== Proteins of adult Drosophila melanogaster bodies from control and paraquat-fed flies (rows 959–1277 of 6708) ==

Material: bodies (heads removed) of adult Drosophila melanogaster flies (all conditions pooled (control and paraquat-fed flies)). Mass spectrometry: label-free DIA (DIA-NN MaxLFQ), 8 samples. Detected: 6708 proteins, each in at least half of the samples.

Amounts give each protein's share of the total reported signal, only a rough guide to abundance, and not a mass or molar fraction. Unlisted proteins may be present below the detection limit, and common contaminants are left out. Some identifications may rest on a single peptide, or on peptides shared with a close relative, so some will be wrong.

mt:ND5 (NADH-ubiquinone oxidoreductase chain 5) [P18932]: 130 ppm; CG16933 (Uncharacterized protein, isoform A) [Q8IPX4]: 130 ppm; CG5329 (Uncharacterized protein) [Q9VEL5]: 130 ppm; Sfp53D (GEO11767p1) [Q6IGA5]: 130 ppm; Dmel\CG31198 (Aminopeptidase) [Q8IN25]: 130 ppm; RIC-3 (RIC3 acetylcholine receptor chaperone, isoform C) [Q9W2N4]: 130 ppm; Cpr64Ab (Cuticular protein 64Ab) [Q9VZG1]: 130 ppm; CG17926 (Uncharacterized protein, isoform H) [M9NFP8]: 130 ppm; Dmel\CG8128 (FI03680p) [Q9VXR9]: 130 ppm; LManV (Alpha-mannosidase) [Q9VLI0]: 130 ppm; prtp (Thioredoxin domain-containing protein 5 homolog) [Q9VYV3]: 130 ppm; ND-51L1 (Complex I-51kD) [A1ZAW7]: 130 ppm; tobi (RE74917p) [Q9VBR6]: 120 ppm; ogre (Innexin inx1) [P27716]: 120 ppm; Spase22-23 (Signal peptidase complex subunit 3) [Q9VCA9]: 120 ppm; nwk (Protein nervous wreck) [X2JAU8]: 120 ppm; CK01296 (Signal sequence receptor subunit gamma) [Q9VL69]: 120 ppm; Dmel\CG5506 (LP12049p) [Q9VVM2]: 120 ppm; Kap-alpha3 (Importin subunit alpha) [Q9V455]: 120 ppm; b (Black, isoform A) [Q24062]: 120 ppm; Ost48 (Dolichyl-diphosphooligosaccharide--protein glycosyltransferase 48 kDa subunit) [Q24319]: 120 ppm; Pep (Zinc finger protein on ecdysone puffs) [P41073]: 120 ppm; Idgf2 (Chitinase-like protein Idgf2) [Q9V3D4]: 120 ppm; EbpII (Ejaculatory bulb-specific protein 2) [Q23982]: 120 ppm; Mal-A6 (Maltase A6, isoform C) [A1Z7F1]: 120 ppm; CCT2 (CCT-beta) [Q9W392]: 120 ppm; Dmel\CG9314 (CG9314 protein) [Q9VLI6]: 120 ppm; Sps1 (Inactive selenide, water dikinase-like protein) [O18373]: 120 ppm; Afg3l2 (AFG3 like matrix AAA peptidase subunit 2, isoform A) [Q8T4G5]: 120 ppm; Gld (Glucose dehydrogenase [FAD, quinone]) [P18173]: 120 ppm.
Trx2 (Thioredoxin-2) [Q9V429]: 120 ppm; Nsun2 (tRNA (cytosine(34)-C(5))-methyltransferase) [Q9W4M9]: 120 ppm; COX7A (Cytochrome c oxidase subunit 7A, mitochondrial) [Q9VHS2]: 120 ppm; Pka-R2 (cAMP-dependent protein kinase type II regulatory subunit) [P81900]: 120 ppm; NimB2 (HL01444p) [Q7KTA1]: 120 ppm; ttm50 (Mitochondrial import inner membrane translocase subunit TIM50-C) [Q9W4V8]: 120 ppm; kcc (Kazachoc, isoform G) [A0A0B4LGD3]: 120 ppm; Nsf2 (Vesicle-fusing ATPase 2) [P54351]: 120 ppm; Rh50 (Rh50, isoform D) [A0A6M3Q9I2]: 120 ppm; Tsp42Ee (Tetraspanin) [Q7KJ73]: 120 ppm; Sfp24F (Seminal fluid protein 24F) [B4ZJ93]: 120 ppm; Zasp67 (Z band alternatively spliced PDZ-motif protein 67, isoform G) [Q9VT49]: 120 ppm; TFAM (Mitochondrial transcription factor A, isoform B) [Q86BR8]: 120 ppm; CCT4 (T-complex protein 1 subunit delta) [Q9VK69]: 120 ppm; Sms (Spermine synthase, isoform D) [X2JGL7]: 120 ppm; Dhpr (Dihydropteridine reductase) [Q9VSU6]: 120 ppm; Tep4 (Thioester-containing protein 4, isoform C) [M9PDR0]: 120 ppm; tzn (Tenzing norgay, isoform C) [Q8IPU3]: 120 ppm; Dmel\CG5554 (Thioredoxin-related transmembrane protein 1) [A0A0B4LHC9]: 120 ppm; Rpn6 (26S proteasome non-ATPase regulatory subunit 11) [Q7KLV9]: 120 ppm; Qsox3 (Sulfhydryl oxidase) [Q9VD62]: 120 ppm; Cmpk (UMP-CMP kinase) [Q9VBI2]: 120 ppm; eca (Transmembrane emp24 domain-containing protein eca) [Q9I7K5]: 120 ppm; Ugt36D1 (UDP-glucuronosyltransferase) [Q9VJ46]: 120 ppm; AsnRS (Asparagine--tRNA ligase) [Q9V434]: 120 ppm; Pka-C1 (cAMP-dependent protein kinase catalytic subunit 1) [P12370]: 120 ppm; Mtap (S-methyl-5'-thioadenosine phosphorylase) [Q9V813]: 120 ppm; Dmel\CG43056 (Uncharacterized protein) [M9ND23]: 120 ppm; mesh (Protein mesh) [Q0KHY3]: 120 ppm; Glut1 (Glucose transporter type 1) [Q8IRI6]: 120 ppm.
sut4 (GH07001p) [Q7K2U8]: 120 ppm; Cand1 (Cullin-associated NEDD8-dissociated protein 1) [Q9VKY2]: 120 ppm; Pld3 (GM01519p) [Q9VIF2]: 120 ppm; Cpr64Aa (Cuticular protein 64Aa) [Q9VZG2]: 120 ppm; AP-2alpha (AP-2 complex subunit alpha) [P91926]: 120 ppm; yip7 (Machete) [Q9VRS4]: 120 ppm; GstO3 (Glutathione S transferase O3) [Q9VSL2]: 120 ppm; Tmem214 (AT01533p) [Q9VKM7]: 120 ppm; Rab2 (Ras-related protein Rab-2) [O18333]: 120 ppm; eIF4H1 (Eukaryotic translation initiation factor 4H) [X2JC79]: 120 ppm; antr (Antares, isoform B) [A0A0B4K7N3]: 120 ppm; l(2)gl (Lethal(2) giant larvae protein) [P08111]: 120 ppm; QIL1 (MICOS complex subunit MIC13 homolog QIL1) [Q9VVH3]: 120 ppm; Rok (Rho-associated protein kinase) [Q9VXE3]: 120 ppm; l(2)k09913 (LD15586p) [Q7K274]: 120 ppm; Jheh1 (Epoxide hydrolase) [Q7JRC3]: 120 ppm; Dmel\CG31974 (Uncharacterized protein, isoform D) [M9PDQ9]: 120 ppm; GstD2 (Glutathione S-transferase D2) [Q9VG98]: 120 ppm; Scox (AT19154p) [Q9VMX4]: 120 ppm; AspRS (Aspartate--tRNA ligase, cytoplasmic) [Q7K0E6]: 120 ppm; Dmel\CG17919 (GH14494p) [Q9VI09]: 120 ppm; osy (Oskyddad, isoform A) [Q86P18]: 120 ppm; Dmel\CG44088 (Uncharacterized protein) [A0A0B4KFK5]: 120 ppm; Letm1 (Mitochondrial proton/calcium exchanger protein) [P91927]: 120 ppm; Dmel\CG31419 (Secreted protein) [Q9VEL4]: 120 ppm; Sfp24C1 (Seminal fluid protein 24C1) [E1JHS6]: 120 ppm; Cpr67B (Cuticular protein 67B) [Q9VSY0]: 120 ppm; Dmel\CG13850 (GH07286p) [Q9VD14]: 120 ppm; Cyp12a4 (Probable cytochrome P450 12a4, mitochondrial) [Q9VE00]: 120 ppm; Sems (Seminase) [Q9VP95]: 120 ppm.
eIF3a (Eukaryotic translation initiation factor 3 subunit A) [Q9VN25]: 120 ppm; Acbp2 (Acyl-CoA-binding protein homolog) [P42281]: 120 ppm; Gclm (GCS light chain) [Q9VCW6]: 110 ppm; Dmel\CG15211 (RE01453p) [Q9VZ71]: 110 ppm; GRP170 (EG:25E8.1 protein) [O46067]: 110 ppm; Myo61F (Unconventional myosin IC) [Q23979]: 110 ppm; Prosbeta4 (Proteasome subunit beta) [Q9VJJ0]: 110 ppm; glo (AT27789p) [Q9VGH5]: 110 ppm; Dmel\CG10749 (Malate dehydrogenase) [Q9VU29]: 110 ppm; CT42567 (Putative inorganic phosphate cotransporter) [Q5BIE4]: 110 ppm; Arf4 (ADP ribosylation factor 4) [P40945]: 110 ppm; CHOp24 (CHOp24, isoform A) [Q9W4K0]: 110 ppm; anon-WO0140519.78 (GH07855p) [Q7K2U6]: 110 ppm; Ist1 (IST1 homolog) [Q9VRY6]: 110 ppm; CG5839 (Aminopeptidase) [Q8SWX4]: 110 ppm; AP-2sigma (AP complex subunit sigma) [Q9VDC3]: 110 ppm; EG:BACH48C10.5 (Uncharacterized protein, isoform F) [X2JI50]: 110 ppm; Fit1 (Unc-112-related protein) [Q9VZI3]: 110 ppm; Rab7 (Ras-related protein Rab7) [O76742]: 110 ppm; Vajk2 (RH04334p) [Q8SZM2]: 110 ppm; Dmel\CG9953 (Serine protease K12H4.7) [Q9VS02]: 110 ppm; anon-WO0140519.132 (Glyceraldehyde-3-phosphate dehydrogenase) [Q7JY07]: 110 ppm; parvin (GH23568p) [Q9VWD0]: 110 ppm; AP-1-2beta (AP complex subunit beta) [Q24253]: 110 ppm; Sec13 (Protein SEC13 homolog) [Q9V3J4]: 110 ppm; bs30h03.y1 (AT18965p) [Q9VCJ6]: 110 ppm; Pepck2 (Phosphoenolpyruvate carboxykinase (GTP)) [Q7JXB5]: 110 ppm; LysE/LysD/LysB (Lysozyme E) [P37159]: 110 ppm; Dmel\CG3085 (Tektin) [Q9W1V2]: 110 ppm; Dmel\CG42782 (Uncharacterized protein, isoform A) [A0A0B4JCR3]: 110 ppm.
152078_at (glutaryl-CoA dehydrogenase (ETF)) [Q9VMC6]: 110 ppm; CtsF (Cathepsin F) [Q9VN93]: 110 ppm; Ras64B (Ras-like protein 2) [P04388]: 110 ppm; Dmel\CG18301 (Lipase) [Q9VKT8]: 110 ppm; Dmel\CG5567 (FI11325p) [Q9VVL5]: 110 ppm; Dmel\CG9498 (FI04444p) [Q9VMF0]: 110 ppm; Opa1 (Dynamin-like 120 kDa protein, form S1) [A1Z9N0]: 110 ppm; Cyp6g1 (Cytochrome P450 6g1) [Q9V674]: 110 ppm; Rm62 (ATP-dependent RNA helicase p62) [P19109]: 110 ppm; CT33083 (IP11925p) [Q9VBT8]: 110 ppm; bel (ATP-dependent RNA helicase bel) [Q9VHP0]: 110 ppm; Glyctk (Glycerate kinase) [Q9VQC4]: 110 ppm; yellow-c (Protein yellow) [Q9VJQ3]: 110 ppm; Dmel\CG16826 (Uncharacterized protein, isoform A) [Q9VK00]: 110 ppm; CCT7 (T-complex protein 1 subunit eta) [Q9VHL2]: 110 ppm; Tg (protein-glutamine gamma-glutamyltransferase) [Q9VLU2]: 110 ppm; SpdS (Spermidine synthase, isoform A) [Q9VHA1]: 110 ppm; TppII (Tripeptidyl-peptidase 2) [Q9V6K1]: 110 ppm; Srp54k (Signal recognition particle 54 kDa protein) [Q9V3D9]: 110 ppm; BcDNA:RH62365 (acylphosphatase) [Q9VMR9]: 110 ppm; Dmel\CG13907 (GH22266p) [Q9W0L6]: 110 ppm; Vha14-1 (V-type proton ATPase subunit F 1) [Q24583]: 110 ppm; Dmel\CG33170 (Uncharacterized protein, isoform A) [Q86BG3]: 110 ppm; vig (LD07162p) [Q9V426]: 110 ppm; Rpt3 (26S proteasome regulatory complex subunit p48A) [Q9V405]: 110 ppm; sm (Smooth, isoform T) [A0A0B4K7I2]: 110 ppm; bcn92 (LYR motif-containing protein 4 homolog) [O46098]: 110 ppm; Hacl (2-hydroxyacyl-CoA lyase) [Q7K3B7]: 110 ppm; Spn75F (Male accessory gland protein) [Q3HKQ3]: 110 ppm; Prosalpha5 (Proteasome subunit alpha type-5) [Q95083]: 110 ppm.
Manf (Mesencephalic astrocyte-derived neurotrophic factor homolog) [Q9XZ63]: 110 ppm; fiz (Fezzik, isoform A) [Q9VY04]: 110 ppm; Mpi (Mannose-6-phosphate isomerase) [Q9VH77]: 110 ppm; CREG (Cellular repressor of E1A-stimulated genes, isoform A) [Q9VEK7]: 110 ppm; Dmel\CG2064 (NADP-retinol dehydrogenase) [A1Z729]: 110 ppm; Rpt5 (26S proteasome regulatory complex subunit p50) [Q9V3V6]: 110 ppm; Dmel\CG3397 (GH17980p) [Q9VGF1]: 110 ppm; Fkbp39 (39 kDa FK506-binding nuclear protein) [P54397]: 110 ppm; GILT1 (GILT-like protein 1) [Q95RA9]: 110 ppm; Dmel\CG6878 (Protein MGR2 homolog) [Q9VUM2]: 110 ppm; TotA (Protein Turandot A) [Q8IN44]: 110 ppm; alphaTry (Trypsin alpha) [P04814]: 110 ppm; TyrRS (Tyrosine--tRNA ligase) [Q9VV60]: 110 ppm; EndoGI (Endonuclease G inhibitor, isoform A) [Q9V3V9]: 110 ppm; ClpX (Caseinolytic protease chaperone subunit, isoform C) [A0A0B4LID7]: 110 ppm; Cyp6a20 (Probable cytochrome P450 6a20) [Q9V773]: 110 ppm; RpL29 (Large ribosomal subunit protein eL29) [Q24154]: 110 ppm; SP1173 (FI19426p1) [Q0E8H7]: 110 ppm; Dmel\CG9997 (Uncharacterized protein, isoform A) [Q9VAT8]: 110 ppm; Dmel\CG5399 (GH25158p) [Q9VF46]: 110 ppm; by (Blistery, isoform A) [Q9VHC3]: 100 ppm; Eb1 (Eb1, isoform F) [A1Z6P3]: 100 ppm; Cont (Contactin) [Q9VN14]: 100 ppm; Dmel\CG13436 (Cilia- and flagella-associated protein 206) [A1ZBX0]: 100 ppm; Mccc1 (GM14617p) [Q9V9T5]: 100 ppm; AOX3 (Aldehyde oxidase 3, isoform A) [Q9VF51]: 100 ppm; BcDNA:RH27395 (Uncharacterized protein, isoform O) [A0A0B4K897]: 100 ppm; Sfp24Ba (GEO10356p1) [B9EQU3]: 100 ppm; BcDNA:RH31685 (FI20128p1) [Q8INF8]: 100 ppm; path (Proton-coupled amino acid transporter-like protein pathetic) [Q9VT04]: 100 ppm.
Lon (Lon protease homolog, mitochondrial) [Q7KUT2]: 100 ppm; CT26802 (Elongation of very long chain fatty acids protein) [Q9VH55]: 100 ppm; asrij (OCIA domain-containing protein 1) [Q9W1X9]: 100 ppm; Tsp42Ef (Tetraspanin) [Q7K010]: 100 ppm; Rac1 (Ras-related protein Rac1) [P40792]: 100 ppm; Dmel\CG18304 (Uncharacterized protein, isoform D) [M9PCE3]: 100 ppm; Dmel\CG10514 (LP23833p) [Q9VBT6]: 100 ppm; Stt3B (Dolichyl-diphosphooligosaccharide--protein glycotransferase) [Q9XZ53]: 100 ppm; Dmel\CG6432 (Acyl-CoA synthetase short-chain family member 3, mitochondrial) [Q9VC92]: 100 ppm; Atox1 (Antioxidant 1 copper chaperone, isoform B) [M9PD88]: 100 ppm; DMG8-chr3R.40.015-MIP08885 (Uncharacterized protein, isoform D) [A0A6F7TBF5]: 100 ppm; Cyt-b5-r (Cytochrome b5-related protein) [P19967]: 100 ppm; Npc2a (NPC intracellular cholesterol transporter 2 homolog a) [Q9VQ62]: 100 ppm; TRAM (Translocating chain-associated membrane protein) [Q9W5C2]: 100 ppm; Tapdelta (Signal sequence receptor subunit delta) [Q7KLX3]: 100 ppm; shrb (Charged multivesicular body protein 4) [Q8T0Q4]: 100 ppm; RhoL (Ras-like GTP-binding protein RhoL) [Q24192]: 100 ppm; TpnC25D (GEO07854p1) [Q9VMT2]: 100 ppm; eIF1A (Eukaryotic translation initiation factor 4C) [Q9VEA1]: 100 ppm; CG32500 (NFU1 iron-sulfur cluster scaffold homolog, mitochondrial) [Q8SY96]: 100 ppm; Ucp4A (RH64870p) [Q9VX14]: 100 ppm; Drice (Caspase drICE) [O01382]: 100 ppm; EG:152A3.3 (EG:152A3.3 protein) [O46052]: 100 ppm; Ubqn (Ubiquilin-like protein) [Q9VWD9]: 100 ppm; Dmel\CG10237 (LD41874p) [Q9VIW5]: 100 ppm; Fum2 (Fumarate hydratase) [Q9W3X5]: 100 ppm; Indy (Protein I'm not dead yet) [Q9VVT2]: 100 ppm; CRMP (Collapsin response mediator protein) [Q8IPQ2]: 100 ppm; Tsf2 (Transferrin 2) [Q9VTZ5]: 100 ppm; AIF (Putative apoptosis-inducing factor 1, mitochondrial) [Q9VQ79]: 100 ppm.
Pgm2a (Phosphoglucomutase 2a) [A1Z7P1]: 100 ppm; Gart (Trifunctional purine biosynthetic protein adenosine-3) [P00967]: 100 ppm; Urod (Uroporphyrinogen decarboxylase) [Q9V595]: 100 ppm; CPT2 (Carnitine palmitoyltransferase 2) [Q9VZW7]: 100 ppm; Tsp5D (Tetraspanin) [M9PDV2]: 100 ppm; Uxs (UDP-glucuronate decarboxylase) [Q9VSE8]: 100 ppm; Calx (Na/Ca-exchange protein, isoform G) [A0A0B4K6E2]: 100 ppm; Tango11 (Transport and Golgi organization protein 11) [Q961C9]: 100 ppm; Sec23 (Protein transport protein SEC23) [A0A0B4K5Z8]: 100 ppm; RpL36A (IP17351p) [Q9VLT7]: 99 ppm; sgg (Protein kinase shaggy) [P18431]: 99 ppm; Mob4 (MOB kinase activator-like 4) [Q7K0E3]: 99 ppm; Cds (Phosphatidate cytidylyltransferase, photoreceptor-specific) [P56079]: 99 ppm; 13506 (FI23916p1) [Q9W259]: 99 ppm; zda (Peptidylprolyl isomerase) [Q7K3D4]: 99 ppm; eIF3c (Eukaryotic translation initiation factor 3 subunit C) [A1ZAX1]: 99 ppm; yps (LD37574p) [Q95RE4]: 99 ppm; mt:ND1 (NADH-ubiquinone oxidoreductase chain 1) [P18929]: 99 ppm; BcDNA:GH08902 (Aldose 1-epimerase) [Q8MR63]: 99 ppm; Pfas (Phosphoribosylformylglycinamidine synthase) [P35421]: 98 ppm; p38b (Mitogen-activated protein kinase p38b) [O61443]: 98 ppm; Acox1 (Acyl-coenzyme A oxidase 1) [Q7KML2]: 98 ppm; AnxB11 (Annexin B11) [Q9VXG4]: 98 ppm; SF2 (Splicing factor, arginine/serine-rich 1) [Q9V3W7]: 98 ppm; Dmel\CG17575 (Uncharacterized protein, isoform B) [A0A0B4JCT2]: 98 ppm; endos (Endosulfine, isoform A) [Q9VUB8]: 98 ppm; EndoA (Endophilin-A) [Q8T390]: 98 ppm; Ugt37D1 (FI03416p) [Q9VJH8]: 98 ppm; Dmel\CG9628 (GH08457p) [Q9VUF9]: 98 ppm; Pect (CTP:phosphoethanolamine cytidylyltransferase) [Q9VK25]: 98 ppm.
Dbct (Dihydrolipoamide acetyltransferase component of pyruvate dehydrogenase complex) [Q9VXY3]: 97 ppm; Jupiter (Microtubule-associated protein Jupiter) [Q9I7K0]: 97 ppm; Pepck1 (Phosphoenolpyruvate carboxykinase [GTP]) [P20007]: 97 ppm; Sec24CD (Secretory 24CD, isoform C) [M9PC99]: 97 ppm; Akap200 (A-kinase anchor protein 200) [Q9VLL3]: 97 ppm; alphaCOP (Coatomer subunit alpha) [Q9W0B8]: 97 ppm; AANATL7 (Arylalkylamine N-acetyltransferase-like 7, isoform A) [Q9W4Y1]: 97 ppm; ThrRS (Threonyl-tRNA synthetase) [Q9VKB0]: 97 ppm; Obp99a (General odorant-binding protein 99a) [Q9VAJ4]: 97 ppm; Dmel\CG5254 (EG:BACR19J1.2 protein) [Q9V3T2]: 97 ppm; FBgn (Aa_trans domain-containing protein) [Q8IQF3]: 97 ppm; rump (FI21236p1) [Q9VHC7]: 97 ppm; anon-WO0140519.186 (GPI ethanolamine phosphate transferase 1) [Q9VGM0]: 96 ppm; BcDNA.GH02439 (BcDNA.GH02439) [Q9Y164]: 96 ppm; Vps29 (Vacuolar protein sorting-associated protein 29) [Q9VPX5]: 96 ppm; Dmel\CG32638 (FI19011p1) [Q8IR72]: 96 ppm; Dmel\CG6415 (Aminomethyltransferase) [Q9VKR4]: 96 ppm; Nup214 (Nuclear pore complex protein Nup214) [Q9W1X4]: 96 ppm; CG12375 (Beta-lactamase-like protein 2 homolog) [Q9VLS9]: 96 ppm; Stoml2 (IP15825p) [Q9W1F7]: 96 ppm; fray (Non-specific serine/threonine protein kinase) [A0A126GUV7]: 96 ppm; Nt5c (FI20020p1) [A1Z7V9]: 96 ppm; nrm (Neuromusculin, isoform E) [M9NE05]: 96 ppm; BEST:LD29996 (GH21273p) [Q9VNA3]: 96 ppm; ALiX (ALG-2 interacting protein X) [Q9VB05]: 96 ppm; Ndg (Nidogen) [A1Z877]: 96 ppm; Mthfs (5-formyltetrahydrofolate cyclo-ligase) [Q8MLS1]: 95 ppm; ATPW (ATP synthase subunit s, mitochondrial) [A1ZAA9]: 95 ppm; Npc2b (GEO07678p1) [Q9VFN7]: 95 ppm; CG12466 (MIP01391p) [Q5LJT3]: 95 ppm.
Hel25E (ATP-dependent RNA helicase WM6) [Q27268]: 95 ppm; jp (GH28348p) [Q7JV09]: 95 ppm; eIF3m (Eukaryotic translation initiation factor 3 subunit M) [Q7JVI3]: 94 ppm; futsch (Microtubule-associated protein futsch) [Q9W596]: 94 ppm; Fas3 (Fasciclin-3) [P15278]: 94 ppm; Dmel\CG11474 (Sugar phosphate phosphatase) [Q9W299]: 94 ppm; Dmel\CG4984 (FI18012p1) [E1JGK3]: 94 ppm; Mst57Dc (Accessory gland-specific peptide 57Dc) [Q9V3J3]: 94 ppm; eIF3f1 (Eukaryotic translation initiation factor 3 subunit F-1) [Q9VN50]: 94 ppm; CG8775 (glutamyl aminopeptidase) [Q8INH6]: 94 ppm; Jhbp14 (BcDNA.GH05536) [Q9Y143]: 94 ppm; Dmel\CG10029 (MIP10555p) [Q9VI96]: 94 ppm; Dmel\CG5612 (RH40246p) [Q8SXF2]: 94 ppm; Uch (Ubiquitin carboxyl-terminal hydrolase) [P35122]: 94 ppm; CG7072 (GEO11286p1) [Q5U126]: 94 ppm; CG5171-RC (Trehalose 6-phosphate phosphatase) [C9QPE7]: 94 ppm; Drp1 (Dynamin-1-like protein) [Q9VQE0]: 94 ppm; CD98hc (CD98 heavy chain, isoform G) [A0A0B4KGE4]: 94 ppm; BEAF-32 (Boundary element associated factor) [Q7JN06]: 93 ppm; GCS2alpha (Glucosidase II subunit alpha) [Q7KMM4]: 93 ppm; Gnpda (Glucosamine-6-phosphate deaminase) [Q9VMP9]: 93 ppm; PhKgamma (Phosphorylase kinase) [Q9I7D0]: 93 ppm; Spp (SD07518p) [Q9VPQ7]: 93 ppm; ics (Icarus, isoform A) [Q9V428]: 93 ppm; Dmel\CG10126 (GH08978p) [Q86PF4]: 93 ppm; Dmel\CG1371 (Nodal modulator 3) [A1Z843]: 93 ppm; Dmel\CG10550 (Uncharacterized protein, isoform B) [Q9VBS7]: 93 ppm; ste24a (CAAX prenyl protease) [Q7K172]: 93 ppm; CG8475 (Probable phosphorylase b kinase regulatory subunit beta) [Q9VLS1]: 93 ppm; jar (Myosin heavy chain 95F) [Q01989]: 93 ppm.
CG7766 (Probable phosphorylase b kinase regulatory subunit alpha) [Q9W391]: 93 ppm; Ostgamma (GH11935p) [Q8SY53]: 93 ppm; Hmgs (3-hydroxy-3-methylglutaryl coenzyme A synthase) [Q7K4Q9]: 93 ppm; shv (DnaJ homolog shv) [Q9VPQ2]: 93 ppm; Dmel\CG15649 (IP05660p) [Q4V664]: 92 ppm; lark (RNA-binding protein lark) [Q94901]: 92 ppm; Neurochondrin (Neurochondrin homolog) [Q9VI25]: 92 ppm; DhpD (Guanine deaminase) [Q9VMY9]: 92 ppm; Dmel\CG11771 (LD37516p) [Q9VC06]: 92 ppm; Cyp9b2 (Cytochrome P450 9b2) [Q9V4I1]: 92 ppm; GlyRS (Glycine--tRNA ligase) [Q9VUK8]: 92 ppm; anon-WO0118547.268 (Uncharacterized protein, isoform C) [A0A0S0WGR0]: 92 ppm; bsf (Bicoid stability factor) [Q9VJ86]: 92 ppm; anon-WO0172774.138 (GM09977p) [Q9VSC5]: 92 ppm; cv-d (Crossveinless d) [Q9VF24]: 92 ppm; Dmel\CG1774 (GH08048p) [Q9V9W4]: 92 ppm; Khc (Kinesin heavy chain) [P17210]: 92 ppm; Sfp23F (Seminal fluid protein 23F) [B4ZJ89]: 92 ppm; Dmel\CG3517 (LP03867p) [Q9VDW9]: 92 ppm.